## FNBP1, Formin binding protein 1, Bos taurus [ENSBTAP00000027072]

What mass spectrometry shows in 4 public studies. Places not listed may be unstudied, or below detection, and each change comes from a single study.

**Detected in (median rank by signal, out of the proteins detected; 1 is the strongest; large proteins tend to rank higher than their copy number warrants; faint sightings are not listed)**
  peripheral blood lymphocytes; #860 of 1900 (1 study)
  arcuate nucleus; #1300 of 4300 (1 study)
  testis; #1800 of 4400 (1 study)
  kidney; #2200 of 5200 (1 study)